Title: PREP1 (Presequence protease 1, chloroplastic/mitochondrial) in Arabidopsis thaliana [Q9LJL3]

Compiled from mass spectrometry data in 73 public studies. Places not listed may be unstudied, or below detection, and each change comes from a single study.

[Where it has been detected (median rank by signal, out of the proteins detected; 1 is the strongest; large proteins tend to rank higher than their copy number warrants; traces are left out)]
* leaf epidermis | no. 75 of 3700 (1 study)
* leaf epidermis (Arabidopsis thaliana with Fusarium graminearum) | no. 110 of 3600 (1 study)
* whole plant | no. 220 of 4800 (4 studies, 120 to 2100)
* seedling | no. 230 of 3800 (19 studies, middle half 210 to 580)
* seedling (Arabidopsis thaliana with Actinacidiphila cocklensis) | no. 200 of 2400 (1 study)
* seedling (Arabidopsis thaliana with Actinacidiphila bryophytorum) | no. 230 of 2400 (1 study)
* leaf | no. 220 of 2100 (17 studies, middle half 150 to 440)
* rosette | no. 250 of 2500 (5 studies, 90 to 340)
* cell suspension culture | no. 370 of 4800 (1 study)
* shoot | no. 430 of 4400 (5 studies, 200 to 770)
* dry seed | no. 440 of 2800 (1 study)
* seed | no. 780 of 4600 (2 studies, 620 to 930)
* mature pollen | no. 810 of 3700 (1 study)
* root | no. 1400 of 5700 (6 studies, 850 to 2400)
* cultured cells | no. 1200 of 3500 (3 studies, 510 to 1600)

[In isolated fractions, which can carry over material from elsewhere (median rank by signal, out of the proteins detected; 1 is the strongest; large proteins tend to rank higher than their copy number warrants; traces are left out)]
* cotyledon, soluble fraction | no. 26 of 1800 (1 study)
* leaf, apoplastic fluid | no. 42 of 1300 (1 study)
* leaf, chloroplasts | no. 60 of 1400 (1 study)
* leaf apoplast, apoplastic fluid (Arabidopsis thaliana with Albugo laibachii) | no. 91 of 2000 (1 study)
* leaf, ammonium sulfate fraction | no. 100 of 1300 (1 study)
* leaf apoplast, apoplastic fluid (Arabidopsis thaliana with Albugo candida) | no. 140 of 2000 (1 study)
* leaf apoplast, apoplastic fluid | no. 120 of 1400 (2 studies, 90 to 160)
* hypocotyl, cytosol | no. 320 of 2900 (1 study)
* cell suspension culture, soluble fraction | no. 530 of 6000 (1 study)
* leaf nuclei, nuclear extract | no. 420 of 1600 (1 study)
* leaf, membranes | no. 730 of 2600 (1 study)
* seed, polysomes | no. 1100 of 5300 (1 study)
* seed, monosomes | no. 1600 of 6300 (1 study)

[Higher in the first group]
* cold acclimation vs non-acclimated, in apoplastic cell wall-associated proteins extracted with CaCl2 from rosettes of Arabidopsis thaliana accession Col-0: 2× (n=4)
* clpc1 mutant vs wild type, in seedlings of Arabidopsis thaliana Col-0: 1.7× (n=3)
* gun1-101 clpc1 double mutant (20 days) vs wild type (11 days), in seedlings of Arabidopsis thaliana Col-0: 1.9× (n=3)
* 24 h white light vs 0 h (etiolated), in whole seedlings of Arabidopsis thaliana Col-0 grown 3 days in the dark: 2× (n=3)
* 48 h white light vs 0 h (etiolated), in whole seedlings of Arabidopsis thaliana Col-0 grown 3 days in the dark: 2.5× (n=3)
* 72 h white light vs 0 h (etiolated), in whole seedlings of Arabidopsis thaliana Col-0 grown 3 days in the dark: 2.5× (n=3)
* 96 h white light vs 0 h (etiolated), in whole seedlings of Arabidopsis thaliana Col-0 grown 3 days in the dark: 2.7× (n=3)
* var1-1 mutant vs wild type, under cold stress at 12 °C, in whole Arabidopsis thaliana plants: 1.9× (n=3)
* light-grown vs dark-grown, in Arabidopsis thaliana cell suspension cultures: 1.7× (n=4)

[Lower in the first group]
* lincomycin vs untreated, in Col-0, in 6-day-old Arabidopsis thaliana Col-0 seedlings: 1.5× (n=3)
* nitrogen starvation vs control with nitrogen, in atg5 knockout, in Arabidopsis thaliana plants: 1.6× (n=4)

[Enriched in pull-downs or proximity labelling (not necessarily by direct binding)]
* IMTACT affinity-purified vs crude mitochondrial fraction, flower buds, in mitochondria from flower buds of Arabidopsis thaliana expressing the IMTACT construct: 2.1× (n=4)
* YFP-PAD4 pull-down vs YFP alone, in GFP-trap pull-downs from rosette leaves of Arabidopsis thaliana 6 h after Pf0-1 avrRps4 infiltration: 3.7× (n=4)
* SAG101-YFP pull-down vs YFP alone, in GFP-trap pull-downs from rosette leaves of Arabidopsis thaliana 6 h after Pf0-1 avrRps4 infiltration: 3.1× (n=4)
* SWP73A-YFP pull-down vs YFP-only control, in anti-GFP pull-downs from three-week-old Arabidopsis thaliana plants: 3.8× (n=6)
* SWP73B-YFP pull-down vs YFP-only control, in anti-GFP pull-downs from three-week-old Arabidopsis thaliana plants: 3.7× (n=6)
* Turbo-FMT pull-down vs Turbo-YFP pull-down, in streptavidin pull-downs of biotinylated proteins from Arabidopsis thaliana seedlings: 17× (n=2)